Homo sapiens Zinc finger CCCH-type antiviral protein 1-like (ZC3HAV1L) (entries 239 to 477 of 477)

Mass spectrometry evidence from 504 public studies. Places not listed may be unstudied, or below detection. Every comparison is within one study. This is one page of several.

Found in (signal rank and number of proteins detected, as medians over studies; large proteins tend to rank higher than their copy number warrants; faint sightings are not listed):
- mesenchymal stem cells | no. 3700 of 6900 (2 studies, 3600 to 3800)
- pancreatic islets | no. 3700 of 6900 (1 study)
- ES-2 cells | no. 3100 of 4800 (1 study)
- dermal lymphatic endothelial cells | no. 3100 of 4600 (1 study)
- bronchial epithelial cells | no. 3300 of 5500 (1 study)
- THP-1 macrophages | no. 3600 of 6300 (2 studies, 2800 to 4400)
- ovarian clear cell carcinoma cells | no. 3500 of 6100 (1 study)
- Panc 10.05 cells | no. 3300 of 5500 (1 study)
- iPSC-derived midbrain dopaminergic neurons | no. 3700 of 6800 (2 studies, 3400 to 4100)
- U2OS cells | no. 3700 of 6600 (11 studies, middle half 3000 to 4000)
- bronchial epithelial cells (Homo sapiens with Severe acute respiratory syndrome-related coronavirus) | no. 3400 of 5400 (1 study)
- double-positive cells | no. 3500 of 5800 (1 study)
- KYSE-270 cells | no. 4100 of 8300 (1 study)
- SET-2 cells | no. 3500 of 5900 (1 study)
- SKOV3-IP1 cells | no. 3600 of 6300 (1 study)
- umbilical vein endothelial cells | no. 3500 of 5900 (3 studies, 2700 to 4100)
- AsPC-1 cells | no. 3700 of 6700 (1 study)
- brain microvascular endothelial cells | no. 3700 of 6500 (2 studies, 3400 to 4100)
- MEG-01 cells | no. 4000 of 7400 (1 study)
- breast tumor | no. 3800 of 6700 (1 study)
- HFF-1 cells (Homo sapiens with Human betaherpesvirus 5) | no. 3300 of 5100 (1 study)
- carotid atherosclerotic plaque | no. 3100 of 4400 (1 study)
- peripheral blood mononuclear cells | no. 3700 of 6500 (2 studies, 3600 to 3800)
- prostate cancer organoids | no. 3900 of 7100 (1 study)
- fibroblasts | no. 3800 of 6800 (3 studies, 3000 to 4300)
- SD-1 cells | no. 3500 of 5700 (1 study)
- organotypic epidermis | no. 3900 of 6700 (1 study)
- SU.86.86 cells | no. 4200 of 7900 (1 study)
- skull | no. 3400 of 5100 (1 study)
- OV231 cells | no. 4000 of 7200 (1 study)
- intestinal epithelial cell monolayers | no. 3500 of 5500 (1 study)
- MFM223 and MDA-MB-231 cells | no. 3900 of 6900 (1 study)
- SNU-C5 cells (Homo sapiens with Escherichia coli) | no. 4500 of 9100 (1 study)
- pancreatic tumor | no. 4300 of 8200 (2 studies, 3900 to 4700)
- skin tumor | no. 3800 of 6500 (1 study)
- lung adenocarcinoma cells | no. 4000 of 7100 (2 studies, 3300 to 4700)
- NCI-H1568 cells | no. 4000 of 7200 (1 study)
- osteosarcoma cells | no. 4000 of 7100 (1 study)
- MCF7 and T47D cells | no. 4100 of 7400 (1 study)
- MOLM-13 cells | no. 4200 of 7600 (2 studies, 3600 to 4800)
- kidney tubular epithelial cells | no. 4600 of 9200 (1 study)
- TEX cells | no. 4000 of 6800 (1 study)
- ARPE-19 cells | no. 3900 of 6600 (2 studies, 3000 to 4800)
- SNU-423 cells | no. 3900 of 6600 (1 study)
- granulosa cells | no. 3500 of 5200 (2 studies, 3100 to 3800)
- HMC3 cells | no. 4300 of 8100 (2 studies, 3600 to 5100)
- CaOV3 cells | no. 3500 of 5000 (1 study)
- SNU-C5 cells | no. 4300 of 8000 (1 study)
- HaCaT cells (Homo sapiens with Human alphaherpesvirus 1) | no. 3700 of 5800 (1 study)
- Mono-Mac-6 cells | no. 3800 of 6000 (1 study)
- liver sinusoidal endothelial cells | no. 4000 of 6800 (1 study)
- iPSC-derived cardiac cells | no. 4100 of 6800 (1 study)
- microglia | no. 4200 of 7200 (1 study)
- pelvis | no. 3600 of 5400 (1 study)
- MM6 cells | no. 3800 of 5900 (1 study)
- cultured cancer cells | no. 4500 of 8300 (1 study)
- DAOY cells | no. 3800 of 5900 (2 studies, 3300 to 4400)
- DLD-1 cells | no. 4400 of 7800 (4 studies, 2200 to 5500)
- vertebra | no. 3800 of 5700 (1 study)
- HFFF-TERT fibroblasts (Homo sapiens with human cytomegalovirus) | no. 3800 of 5800 (1 study)
- KG-1 cells | no. 3900 of 6000 (1 study)
- choroid plexus organoids | no. 4000 of 6300 (1 study)
- DU145 cells | no. 3900 of 6000 (1 study)
- 293T cells | no. 4400 of 7600 (1 study)
- iPSC-derived neurons | no. 4300 of 7500 (2 studies, 4300 to 4400)
- iPSC-derived astrocytes (Homo sapiens with JC polyomavirus) | no. 4400 of 7600 (1 study)
- 293T cells (Homo sapiens with Severe acute respiratory syndrome coronavirus 2) | no. 4400 of 7600 (1 study)
- LS174T cells | no. 3900 of 6000 (1 study)
- fibroblasts (Homo sapiens with Murine respirovirus) | no. 4300 of 7300 (1 study)
- colorectal tumor | no. 5100 of 10000 (1 study)
- neurons | no. 3900 of 5800 (1 study)
- HaCaT cells | no. 4700 of 8400 (3 studies, 3800 to 5900)
- tumor | no. 4000 of 6200 (1 study)
- Mast97 cells | no. 4800 of 8700 (1 study)
- MCF-7 cells | no. 4400 of 7400 (5 studies, 3900 to 5300)
- HPAC cells | no. 4100 of 6100 (1 study)
- liver metastasis | no. 4400 of 7000 (1 study)
- HFFF2 cells (Homo sapiens with Human betaherpesvirus 5) | no. 4300 of 6800 (1 study)
- SUM159PT cells | no. 4400 of 6800 (2 studies, 4200 to 4600)
- iPSC-derived endothelial cells | no. 4300 of 6700 (1 study)
- BT-549 cells | no. 4500 of 7200 (2 studies, 4100 to 4900)
- kidney tubulointerstitium | no. 4400 of 6800 (1 study)
- jejunal enteroids | no. 4400 of 6700 (1 study)
- germinal vesicle oocytes | no. 4200 of 6000 (1 study)
- VL-17A cells | no. 4200 of 6100 (1 study)
- LNCaP cells | no. 4800 of 7800 (2 studies, 4400 to 5200)
- HCT116 cells | no. 4300 of 6400 (6 studies, 2500 to 4700)
- THP-1 macrophages (Homo sapiens with Vaccinia virus) | no. 4600 of 7200 (1 study)
- skin organoid epidermis | no. 4600 of 7100 (1 study)
- LPS141 cells | no. 4500 of 6600 (1 study)
- 1321N1 cells | no. 5800 of 11000 (1 study)
- 1BR3-hTERT cells | no. 4800 of 7400 (1 study)
- patient-derived tumoroids | no. 4500 of 6600 (1 study)
- head and neck squamous cell carcinoma tumor | no. 5400 of 9200 (1 study)
- IMR-90 cells | no. 4900 of 7500 (1 study)
- cholangiocytes | no. 4900 of 7500 (1 study)
- MCF10A cells | no. 4800 of 7400 (3 studies, 3900 to 5400)
- retinal pigment epithelium | no. 4800 of 7100 (1 study)
- foreskin fibroblasts | no. 4800 of 7200 (1 study)
- urothelial cells | no. 4900 of 7500 (1 study)
- renal proximal tubular epithelial cells (Homo sapiens with BK polyomavirus) | no. 4900 of 7500 (1 study)
- Calu-3 cells (Homo sapiens with Severe acute respiratory syndrome coronavirus 2) | no. 5000 of 7500 (2 studies, 4900 to 5000)
- MAST109 cells | no. 5400 of 8700 (1 study)
- urothelial cells (Homo sapiens with BK polyomavirus) | no. 5000 of 7500 (1 study)
- giant cell tumor of bone cells | no. 4800 of 7000 (1 study)
- osteoblasts | no. 4900 of 7100 (1 study)
- Calu-3 cells | no. 5000 of 7400 (2 studies)
- T24 cells | no. 5100 of 7700 (2 studies, 4000 to 6200)
- D283 Med cells | no. 5700 of 9600 (1 study)
- renal proximal tubular epithelial cells | no. 5100 of 7500 (1 study)
- PSN1 cells | no. 5500 of 8900 (1 study)
- KCNR cells | no. 5500 of 8700 (1 study)
- HT-29 cells | no. 5700 of 9400 (2 studies, 5200 to 6200)
- prostate cancer cells | no. 5900 of 9600 (1 study)
- SW1463 cells | no. 5600 of 8600 (1 study)
- gastric cancer cell lines | no. 5200 of 7500 (1 study)
- PC-3 cells | no. 5500 of 8300 (2 studies, 5000 to 6100)
- mammary xenograft tumor (Homo sapiens with Mus musculus) | no. 5500 of 8100 (1 study)
- embryonic stem cells | no. 6000 of 8900 (1 study)
- NCI-H660 cells | no. 6200 of 9500 (1 study)
- trophectoderm-like cells | no. 6000 of 8600 (1 study)
- induced pluripotent stem cells | no. 6500 of 9600 (1 study)
- embryoid bodies | no. 6500 of 9500 (1 study)

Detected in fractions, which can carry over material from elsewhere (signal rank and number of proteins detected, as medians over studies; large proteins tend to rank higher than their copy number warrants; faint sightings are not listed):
- SiHa cells, cytoplasm | no. 160 of 2200 (1 study)
- C-33 A cells, cytoplasm | no. 290 of 2300 (1 study)
- MIA PaCa-2 cells, cell surface | no. 370 of 1300 (1 study)
- SH-SY5Y cells, plasma membrane | no. 840 of 4600 (1 study)
- IMR-5 cells, plasma membrane | no. 960 of 4500 (1 study)
- Jurkat cells, extracellular vesicles | no. 1100 of 4100 (2 studies)
- neuroblastoma xenograft, plasma membrane | no. 1100 of 4400 (1 study)
- NBL-S cells, plasma membrane | no. 1200 of 4800 (1 study)
- MDA-MB-231 cells, nucleus | no. 1200 of 4600 (1 study)

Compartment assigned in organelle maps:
- cytosol | SGBS adipocytes, SGBS preadipocytes
- nucleus | U2OS cells

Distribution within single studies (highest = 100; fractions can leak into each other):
- soft tissue cancer cell lines 100, autonomic ganglia cancer cell lines 61, kidney cancer cell lines 58, bone cancer cell lines 58, down to upper aerodigestive tract cancer cell lines 19
- HCC1569 cells 100, BT-549 cells 60, HCC70 cells 51, HCC1187 cells 44, down to HCC1954 cells 24
- CAL-51 cells 100, HCC1143 cells 44, HCC38 cells 38, MDA-MB-157 cells 36, down to BT-20 cells 15
- HCC2157 cells 100, MDA-MB-231 cells 97, SUM185PE cells 77, BT-549 cells 70, down to HCC1599 cells 21
- SEM cells cell surface 100, REH cells cell surface 34, BEL-1 cells cell surface 34, RS4;11 cells cell surface 28, down to TOM-1 cells cell surface 25
- NB4 cells 100, Kasumi-1 cells 79, RS4;11 cells 79, THP-1 cells 76, down to PL-21 cells 4
- SK-MEL-3 cells 100, SH-4 cells 42, SK-MEL-1 cells 37, RPMI-7951 cells 28, down to G-361 cells 5
- SEM cells 100, P12-ICHIKAWA cells 82, DND-41 cells 74, ALL-SIL cells 58, down to COG-LL-394h cells 14
- COR-L24 cells 100, TT cells 88, KYSE-270 cells 38, SU.86.86 cells 37
- Jurkat cells 100, SK-N-AS cells 93, HEK293T cells 87, CAL-33 cells 28
- HEK293T cells 100, U2OS cells 48, HCT116 cells 32, RPE1 cells 12
- PLC/PRF/5 cells 100, HLF cells 88, Hep3B cells 73, Huh7 cells 67, down to SNU-182 cells 11
- NCI-H2030 cells 100, Jurkat cells 83, BLM cells 41, SK-MEL-147 cells 31, down to MCF7 cells 6
- MIA PaCa-2 cells 100, PANC-1 cells 76, Panc 10.05 cells 34, SW1990 cells 32, down to HPAC cells 23
- PLC/PRF/5 cells 100, HLF cells 87, Hep3B cells 74, Huh7 cells 68, down to PH5CM-LTb1 cells 10
- A2780 cells 100, IGROV1 cells 79, JHOC-5 cells 45, KURAMOCHI cells 44, down to CaOV3 cells 22
- MOLM-16 cells 100, NOMO-1 cells 26, K562 cells 25

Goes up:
- 22Rv1 prostate cancer cells vs benign RWPE-1 cells, both in MEM, in human 22Rv1 prostate cancer cells vs human RWPE-1 benign prostate epithelial cells: 3.5x (n=3)
- EBV infection (28 days) vs uninfected, in primary B cells isolated from human peripheral blood and cultured: 4x (n=3)
- BT-549 triple-negative breast cancer cells vs non-tumorigenic MCF-10A cells, in human BT-549 breast cancer cells vs human MCF-10A breast epithelial cells: 4.2x (n=9)
- embryoid body differentiation vs undifferentiated stem cells, in embryoid bodies differentiated from human H9 embryonic stem cells vs human H9 embryonic stem cells: 2x (n=3)
- gefitinib-resistant HCC827/GR vs parental HCC827, in human HCC827 lung adenocarcinoma cells: 2.8x (n=3)
- miR-195-5p mimic vs negative control mimic, in human HCT116 colorectal cancer cells: 2.3x (n=3)
- miR-497-5p mimic vs negative control mimic, in human HCT116 colorectal cancer cells: 2.5x (n=3)
- cysteine-free medium vs complete medium (24 h), in human HEK293T cells: 2.2x (n=4)
- 14 days on 3D PDMS scaffolds vs day 0, in CD34-positive hematopoietic stem cells from mobilized peripheral blood of healthy donors, expanded in vitro: 1.7x (n=4)
- serum starvation (0.01% FBS, 1 day) vs complete medium, in proliferative early-passage human IMR90 lung fibroblasts: 1.6x (n=3)
- Ngn2-induced neurons (18 days) vs hiPSCs, in human hiPSC-derived Ngn2-induced neurons vs human hiPSCs: 15x (n=2)
- day 1 vs day 0 of neuronal differentiation, in H9 human embryonic stem cells differentiating into induced neurons by NGN2 induction: 1.6x (n=2)
- day 2 vs day 0 of neuronal differentiation, in H9 human embryonic stem cells differentiating into induced neurons by NGN2 induction: 2.4x (n=2)
- day 4 vs day 0 of neuronal differentiation, in H9 human embryonic stem cells differentiating into induced neurons by NGN2 induction: 2x (n=2)
- day 6 vs day 0 of neuronal differentiation, in H9 human embryonic stem cells differentiating into induced neurons by NGN2 induction: 2.1x (n=2); this study has 3 more such comparisons
- day 14 of neuronal induction vs undifferentiated iPSCs, in human iPSC-derived cells carrying doxycycline-inducible NGN2, cultured feeder-free: 4x (n=3)
- iPSC-derived endothelial cells (day 21) vs undifferentiated iPSCs, in human iPSC-derived endothelial cells vs human induced pluripotent stem cells: 6x (n=3)
- day 17 of differentiation vs day 0, in human induced pluripotent stem cells differentiated into keratinocytes in culture: 6.5x (n=5)
- day 14 of neuronal differentiation vs undifferentiated iPSCs, in human KOLF2.1J iPSCs differentiated into neurons in culture: 3.1x (n=5)
- day 21 of neuronal differentiation vs undifferentiated iPSCs, in human KOLF2.1J iPSCs differentiated into neurons in culture: 3.1x (n=5)
- day 28 of neuronal differentiation vs undifferentiated iPSCs, in human KOLF2.1J iPSCs differentiated into neurons in culture: 3.3x (n=5)
- PUM2 siRNA vs non-targeting siRNA, in human KGN granulosa tumor cells: 1.7x (n=3)
- LNCaP prostate cancer cells vs benign RWPE-1 cells, both in MEM, in human LNCaP prostate cancer cells vs human RWPE-1 benign prostate epithelial cells: 3.7x (n=3)
- long-term estrogen-deprived (LTED) vs parental, both serum-starved and unstimulated, in human MCF7 breast cancer cells: 2x (n=3)
- long-term estrogen-deprived (LTED) cells in their own estrogen-free medium vs parental cells in normal medium, in human MCF7 breast cancer cells: 1.6x (n=3)
- long-term estrogen deprivation vs parental regular medium, in human MCF7 breast cancer cells: 1.6x (n=3)
- MDA-MB-231 triple-negative breast cancer cells vs non-tumorigenic MCF-10A cells, in human MDA-MB-231 breast cancer cells vs human MCF-10A breast epithelial cells: 5.8x (n=9)
- day 59 duct-like organoids vs day 13 pancreatic progenitors, in pancreatic cells differentiated in vitro from human embryonic stem cell line HUES8: 1.5x (n=3)
- PC3 prostate cancer cells vs benign RWPE-1 cells, both in MEM, in human PC3 prostate cancer cells vs human RWPE-1 benign prostate epithelial cells: 4.6x (n=3)
- STAU1 knockdown vs control, in human RD embryonal rhabdomyosarcoma cells: 2.6x (n=3)

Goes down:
- dBET6-resistant vs parental, in human A1847 ovarian cancer cells: 5.2x (n=4)
- thalidomide-degrader-resistant vs parental, in human A1847 ovarian cancer cells: 2.4x (n=4)
- 4 Gy ionizing radiation vs unirradiated, both PRDX6 knockdown, in human A549 lung carcinoma cells: 1.5x (n=3)
- PRDX6 knockdown vs control siRNA, both with 4 Gy ionizing radiation, in human A549 lung carcinoma cells: 1.6x (n=3)
- term vs second trimester gestation, in extracellular vesicles isolated from human amniotic fluid: 2.1x (n=6)
- 24 h after induction vs uninduced, both DMSO vehicle, in chromatin fraction of human BLaER1 cells: 2.1x (n=3)
- IMT1 (96 h) vs untreated, in cultured human cancer cells: 1.3x (n=5)
- YRDC knockdown vs control knockdown, both in high threonine medium, in human GSC456 glioblastoma stem cells: 1.5x (n=4)
- IFNα2a vs untreated, in USP18 knockout, in human HAP1 cells: quantified only in KO (n=3)
- DMAC1 knockout vs wild type, in human HEK293T cells: 1.5x (n=3)
- Torin2 (24 h) vs DMSO, in human HMC3 microglial cells: 1.6x (n=3)
- day 7 vs day 0 of differentiation, in human imBMEP-A immortalized bone marrow erythroid progenitor cells: 2.4x (n=8)
- iPSC 201B7 vs parental dermal fibroblasts, in human induced pluripotent stem cells 201B7 vs human dermal fibroblasts HDF1388 in culture: 5.7x (n=3)
- day 11 of differentiation vs day 0 iPSCs, in human Ff-I01 iPSCs differentiated into hepatocyte-like cells in 2D culture: 1.7x (n=3)
- apical-out suspension culture vs Matrigel culture, both in differentiation medium for 6 days, in human jejunal enteroids derived from adult stem cells: 4.3x (n=4)
- day 15 of differentiation vs day 0, wild type, in human LUHMES cells differentiated towards neurons in culture: 2.5x (n=3)
- formalin-fixed paraffin-embedded vs fresh frozen preservation, in WHO grade I meningioma tumour tissue from patients: 2.1x (n=8)
- M1 polarization (LPS + IFN-gamma) vs M2 polarization (IL-4 + IL-13), in in vitro polarized macrophages derived from blood monocytes of healthy donors: quantified only in M2 macrophages (n=3)
- IGF1 supplementation vs none, day 9 of differentiation, in primary human myotubes differentiated in culture from skeletal muscle myoblasts in serum-free medium: 1.6x (n=4)
- fixed for 20 min (0.3) vs fresh, in single human RKO cells: 1.5x (n=17)
- CTCF degradation by IAA (48 h) vs untreated, in human SEM B-cell acute lymphoblastic leukemia cells carrying an auxin-inducible degron on CTCF: 1.3x (n=3)
- differentiated vs undifferentiated, wild type, in human SH-SY5Y neuroblastoma cells: 2x (n=3)
- retinoic acid in 10% FBS for 6 days vs undifferentiated, in human SH-SY5Y neuroblastoma cells: 1.6x (n=3)
- retinoic acid then retinoic acid plus TPA in 10% FBS for 6 days vs undifferentiated, in human SH-SY5Y neuroblastoma cells: 1.6x (n=3)
- CDS2 knockout vs control sgRNA, in human SK-MEL-2 melanoma cells: 3.1x (n=4)
- FB23-2 (8 µM, 24 h) vs DMSO, in patient-derived SU-DIPGXIII diffuse midline glioma cells: 1.7x (n=3)
- PMA-differentiated M0 macrophages vs undifferentiated THP-1 monocytes, in PMA-differentiated human THP-1 macrophages vs human THP-1 cells: 2.1x (n=3)
- CPSF6 knockdown vs non-silencing control, both at 37 °C, in human U-2 OS osteosarcoma cells: 2.4x (n=4)
- CPSF6 knockdown vs non-silencing control, both at 32 °C, in human U-2 OS osteosarcoma cells: 1.6x (n=4)

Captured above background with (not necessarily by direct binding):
- GSE1-V5 pull-down vs untagged control pull-down, both etoposide-treated, in anti-V5 pull-downs from human HAP1 cells: 2x (n=3)
- GlcNAz labeling vs no GlcNAz, in GlcNAz click-chemistry pull-downs from human HEK293T cells: 7.7x (n=3)
- FAM134C homodimer pull-down vs Venus fragments alone, in anti-GFP pull-downs from human HEK293T cells transiently expressing split-Venus fragments: 2.5x (n=3)
- HA-NS1 (F103/M106, G184) pull-down vs untransfected control, in anti-HA pull-downs from human HEK293T cells: quantified only in NS1 FM/G (n=4)
- TurboID::SQSTM1 pull-down vs TurboID alone, in streptavidin pull-downs of biotinylated proteins from human HEK-293T cells transduced with lentiviral constructs: 4x (n=4)
- Flag-p62 pull-down vs empty vector pull-down, in anti-Flag pull-downs from human HEK293T cells: 8.1x (n=3)
- MYB ChIP vs IgG ChIP, both dTAG-treated, in ChIP pull-downs of crosslinked chromatin from human Jurkat cells: 2.2x (n=4)
- BioID2-NRBP1 pull-down vs BioID2 alone, in streptavidin pull-downs of biotinylated proteins from human MDA-MB-231 cells expressing myc-BioID2, grown with biotin: 3.2x (n=3)
- DDR1 pY484 phosphopeptide pull-down vs blocked beads, in pull-downs from a mixed lysate of human Jurkat, MCF-7, MV4-11 and SK-N-BE2 cells: 3.5x (n=14, technical repeats)
- StcE E447D pull-down vs unenriched lysate, in StcE E447D mucin pull-downs from human OVCAR-3 ovarian cancer cell lysate vs human OVCAR-3 ovarian cancer cell lysate: 11x (n=3)
- YFP-PML pull-down vs wild-type control pull-down, both untreated, in anti-GFP nanobody pull-downs from nuclear extracts of human U2OS cells: 18x (n=4)
- YFP-PML pull-down vs wild-type control pull-down, both treated with 1 uM arsenic for 2 h, in anti-GFP nanobody pull-downs from nuclear extracts of human U2OS cells: 12x (n=4)
- GFP-VPS4a pull-down vs GFP control pull-down, in anti-GFP pull-downs from human U2OS cells: quantified only in VPS4a bait (n=3)

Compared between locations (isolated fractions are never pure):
- immortalized HCMEC/D3 cells vs primary HBMVEC, in Homo sapiens: 2.5x lower (n=3)
- HCT116 vs HCT15 cells, both with BSA vehicle, in Homo sapiens: 2.1x lower (n=6)
- HepG2 cells vs PH5CH hepatocytes, in Homo sapiens: 1.8x higher (n=3)
- HLE cells vs PH5CH hepatocytes, in Homo sapiens: 2.7x higher (n=3)
- hiPS cells vs HEK293 cells, both carrying inducible KRAB-dCas9, in Homo sapiens: 72x lower (n=3)
- KURAMOCHI vs OVSAHO cells, in Homo sapiens: 7.7x higher (n=6)
- KURAMOCHI vs CAOV3 cells, in Homo sapiens: 2x higher (n=6)
- hSYN1::dTomato+ neurons vs SOX2::EGFP+ progenitors at day 40, in Homo sapiens: 1.9x lower (n=3)
- hSYN1::dTomato+ neurons vs SOX2::EGFP+ progenitors at day 60, in Homo sapiens: 1.8x lower (n=3)
- islets vs exocrine tissue, non-pregnant, in Homo sapiens: 1.8x higher (n=6)

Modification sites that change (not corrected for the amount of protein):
- K185 acetylation (Q96H79): HDAC2 knockout with catalytically inactive HDAC2 vs wild type, in human HAP1 cells: 1.6x higher (n=3)
- K203 acetylation (Q96H79): HDAC3 knockout with catalytically inactive HDAC3 vs wild type, in human HAP1 cells: 1.5x lower (n=3)
- K291 acetylation (Q96H79): HDAC2 knockout with catalytically inactive HDAC2 vs wild type, in human HAP1 cells: 1.9x higher (n=3)
- K291 acetylation (Q96H79): HDAC3 knockout with catalytically inactive HDAC3 vs wild type, in human HAP1 cells: 1.7x lower (n=3)
- S257 phosphorylation (Q96H79): LB-100 (4 µM, 12 h) vs untreated, in human SW-480 colorectal adenocarcinoma cells: 2.8x higher (n=4)
- T253 and/or S257 phosphorylation (Q96H79): differentiated adipocytes (solvent) vs preadipocytes, in differentiated human SGBS adipocytes at day 12 vs human SGBS preadipocytes: 3.5x higher (n=4)